Pseudomonas putida KT2440 isoprenol producer with CRISPRi of PP_0812 and PP_4189

In this strain, CRISPR interference represses PP_0812 (cyoA) together with PP_4189. PP_0812 is part of the operon for cytochrome bo3, a terminal oxidase of the aerobic respiratory chain. The host is a Pseudomonas putida KT2440 strain engineered to make the fuel precursor isoprenol, and its whole-cell proteome is compared with that of the control strain.

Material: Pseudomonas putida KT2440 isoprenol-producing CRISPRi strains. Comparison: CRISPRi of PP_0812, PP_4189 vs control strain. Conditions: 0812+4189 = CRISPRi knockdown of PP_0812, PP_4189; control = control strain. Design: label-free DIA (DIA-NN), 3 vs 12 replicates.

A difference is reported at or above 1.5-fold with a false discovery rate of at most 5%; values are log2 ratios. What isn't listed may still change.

Of 1720 proteins tested, 49 were higher and 64 lower in “0812+4189” than in “control”.

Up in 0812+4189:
PP_3775 (Sarcosine oxidase, putative): +5.0, 3/3 agree; PP_3784 (Conserved domain protein): +4.6, 3/3 agree; proC-1 (Pyrroline-5-carboxylate reductase): +3.7, 3/3 agree; PP_3783 (Syringomycin biosynthesis enzyme 2): +3.6, 3/3 agree; pntB (NAD(P) transhydrogenase subunit beta): +2.7, 3/3 agree; PP_1761 (Sensory box protein/GGDEF family protein): +2.5, 3/3 agree; ccoO-1 (Cytochrome c oxidase, cbb3-type, subunit II): +2.4, 3/3 agree; PP_3988 (ATP-binding protein): +2.2, 3/3 agree; phnX (Phosphonoacetaldehyde hydrolase): +2.2, 3/3 agree; phnW (2-aminoethylphosphonate--pyruvate transaminase): +2.1, 3/3 agree; PP_3706 (ATP-grasp fold RimK-type domain-containing protein): +2.1, 3/3 agree; PP_4448 (Helicase HerA central domain-containing protein): +1.9, 3/3 agree; PP_3707 (DUF6602 domain-containing protein): +1.9, 3/3 agree; exbB (Ferric siderophore transport system protein ExbB): +1.8, 3/3 agree; PP_2379 (Sco1/SenC family protein): +1.8, 3/3 agree; PP_5391 (Uncharacterized protein): +1.6, 3/3 agree.
PP_3108 (Rhs-related protein): +1.6, 3/3 agree; rmlA (Glucose-1-phosphate thymidylyltransferase): +1.6, 3/3 agree; PP_2793 (Acyl-CoA dehydrogenase family protein): +1.6, 3/3 agree; PP_2380 (Transporter): +1.6, 3/3 agree; PP_1786 (Glycosyl transferase, putative): +1.6, 3/3 agree; PP_1791 (Aldolase/synthase, putative): +1.5, 3/3 agree; PP_1014 (Aldose-ketose isomerase): +1.5, 3/3 agree; PP_0913 (Imelysin-like domain-containing protein): +1.4, 3/3 agree; metY (O-acetylhomoserine sulfhydrylase): +1.3, 3/3 agree; PP_3212 (Rieske 2Fe-2S family protein): +1.3, 3/3 agree; PP_2791 (Aminoglycoside phosphotransferase): +1.3, 3/3 agree; PP_3761 (Sensor histidine kinase/response regulator): +1.3, 3/3 agree; PP_1230 (DUF945 domain-containing protein): +1.2, 3/3 agree; PP_0985 (Cold-shock domain family protein): +1.1, 3/3 agree; PP_0909 (Imelysin-like domain-containing protein): +1.1, 3/3 agree; ppiA (Peptidyl-prolyl cis-trans isomerase): +1.1, 3/3 agree.
PP_0545 (Aldehyde dehydrogenase family protein): +1.0, 3/3 agree; PP_2792 (DUF6285 domain-containing protein): +1.0, 3/3 agree; PP_3248 (Dyp-type peroxidase family protein): +1.0, 3/3 agree; arcA (Arginine deiminase): +0.9, 3/3 agree; PP_0766 (DUF1329 domain-containing protein): +0.9, 3/3 agree; arcB (Ornithine carbamoyltransferase, catabolic): +0.8, 3/3 agree; PP_2488 (Succinic-semialdehyde dehydrogenase, putative): +0.8, 3/3 agree; ppnP (Pyrimidine/purine nucleoside phosphorylase): +0.8, 3/3 agree; PP_0953 (ABC transporter, ATP-binding protein, putative): +0.8, 3/3 agree; PP_5353 (Tim44-like domain-containing protein): +0.8, 3/3 agree; arcC (Carbamate kinase): +0.8, 3/3 agree; petA (Ubiquinol-cytochrome c reductase iron-sulfur subunit): +0.8, 3/3 agree; PP_4305 (Periplasmic thiosulfate-binding protein): +0.7, 3/3 agree; PP_4881 (Iron ABC transporter, periplasmic iron-binding protein, putative): +0.7, 3/3 agree; trxB (Thioredoxin reductase): +0.7, 3/3 agree; rmlB (dTDP-glucose 4,6-dehydratase): +0.7, 3/3 agree.
glmU (Bifunctional protein GlmU): +0.6, 3/3 agree.

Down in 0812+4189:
pqqD1 (PqqA binding protein 1): -5.9, 2/2 agree; PP_2680 (Aldehyde dehydrogenase family protein): -5.5, 3/3 agree; PP_2422 (Alkyl hydroperoxide reductase AhpD): -3.9, 2/2 agree; dadA2 (D-amino acid dehydrogenase 2): -3.8, 2/2 agree; PP_2387 (SGNH/GDSL hydrolase family protein): -3.4, 2/2 agree; lipA (Lipoyl synthase): -3.2, 2/2 agree; cyoB (Cytochrome o ubiquinol oxidase, subunit I): -3.2, 2/2 agree; pqqB (Coenzyme PQQ synthesis protein B): -2.8, 3/3 agree; pqqC (Pyrroloquinoline-quinone synthase): -2.5, 3/3 agree.
aceA (Isocitrate lyase): -2.3, 3/3 agree; ccoP-2 (Cbb3-type cytochrome c oxidase subunit): -2.2, 3/3 agree; bkdA2 (2-oxoisovalerate dehydrogenase, beta subunit): -2.1, 2/2 agree; PP_4856 (Bacterioferritin, putative): -1.9, 3/3 agree; hrpA (ATP-dependent helicase HrpA): -1.9, 3/3 agree; glpK (Glycerol kinase): -1.6, 3/3 agree; PP_4911 (ABC-type transport auxiliary lipoprotein component domain-containing protein): -1.6, 3/3 agree; ydiU (Protein nucleotidyltransferase YdiU): -1.5, 3/3 agree; mmsA-1 (Methylmalonate-semialdehyde dehydrogenase): -1.5, 3/3 agree.
PP_2233 (Hydrolase, isochorismatase family): -1.4, 3/3 agree; gcvH1 (Glycine cleavage system H protein 1): -1.4, 3/3 agree; PP_5182 (Aminotransferase, class III): -1.4, 3/3 agree; sucD (Succinyl-CoA ligase): -1.4, 3/3 agree; kgdA (2-oxoglutarate dehydrogenase, E1 component): -1.4, 3/3 agree; sucC (Succinate--CoA ligase [ADP-forming] subunit beta): -1.4, 3/3 agree; kguK (2-ketogluconate kinase): -1.3, 3/3 agree; PP_4738 (Uncharacterized protein): -1.3, 3/3 agree; PP_0837 (Regulator of flagellation): -1.3, 3/3 agree.
PP_2907 (DNA-binding response regulator): -1.3, 3/3 agree; kgdB (Dihydrolipoyllysine-residue succinyltransferase component of 2-oxoglutarate dehydrogenase complex): -1.3, 3/3 agree; PP_1113 (Pyridoxal-phosphate dependent enzyme family protein): -1.2, 3/3 agree; PP_3379 (Epimerase KguE, putative): -1.2, 3/3 agree; phoQ (Histidine kinase): -1.2, 3/3 agree; PP_2059 (UPF0337 protein PP_2059): -1.1, 3/3 agree; PP_0541 (Acetyltransferase, GNAT family): -1.1, 3/3 agree; clpA (ATP-dependent Clp protease, ATP-binding subunit ClpA): -1.0, 3/3 agree; oprH (Outer membrane protein H1): -1.0, 3/3 agree.
PP_5160 (DUF2059 domain-containing protein): -1.0, 3/3 agree; PP_1502 (OmpA family protein): -1.0, 3/3 agree; ppk (Polyphosphate kinase): -1.0, 3/3 agree; ilvB (Acetolactate synthase): -1.0, 3/3 agree; sbcB (Exodeoxyribonuclease I): -0.9, 3/3 agree; oadA (Oxaloacetate decarboxylase, alpha subunit): -0.9, 3/3 agree; ilvN (Acetolactate synthase, small subunit): -0.9, 3/3 agree; thiC (Phosphomethylpyrimidine synthase): -0.9, 3/3 agree; PP_4770 (DUF2076 domain-containing protein): -0.8, 3/3 agree.
ftsZ (Cell division protein FtsZ): -0.8, 3/3 agree; era (GTPase Era): -0.8, 3/3 agree; hpf (Ribosome hibernation promoting factor): -0.8, 3/3 agree; deaD (ATP-dependent RNA helicase DeaD): -0.7, 3/3 agree; rpsC (Small ribosomal subunit protein uS3): -0.7, 3/3 agree; accC-2 (Acetyl-CoA carboxylase, biotin carboxylase): -0.7, 3/3 agree; PP_5183 (Glutamine synthetase, putative): -0.7, 3/3 agree; rplR (Large ribosomal subunit protein uL18): -0.7, 3/3 agree; rpsN (Small ribosomal subunit protein uS14): -0.7, 3/3 agree.
algY (Alginate biosynthesis negative regulator, serine protease AlgY): -0.7, 3/3 agree; fruB (Phosphotransferase system, fructose-specific EI/HPr/EIIA components): -0.7, 3/3 agree; leuA (2-isopropylmalate synthase): -0.7, 3/3 agree; rpsP (Small ribosomal subunit protein bS16): -0.6, 3/3 agree; hslO (33 kDa chaperonin): -0.6, 3/3 agree; rplD (Large ribosomal subunit protein uL4): -0.6, 3/3 agree; rpsU (Small ribosomal subunit protein bS21): -0.6, 3/3 agree; rpsG (Small ribosomal subunit protein uS7): -0.6, 3/3 agree; PP_2928 (Saccharopine dehydrogenase): -0.6, 3/3 agree.
rpsT (Small ribosomal subunit protein bS20): -0.6, 3/3 agree.

CyoB drops about ninefold, while subunit CcoO-1 of the alternative cbb3-type cytochrome c oxidase rises, although another cbb3 subunit, CcoP-2, falls. PQQ biosynthesis proteins PqqB, PqqC and PqqD1 fall steeply. Several TCA-cycle enzymes, including succinyl-CoA ligase and the 2-oxoglutarate dehydrogenase components, also fall, by about 2.5-fold.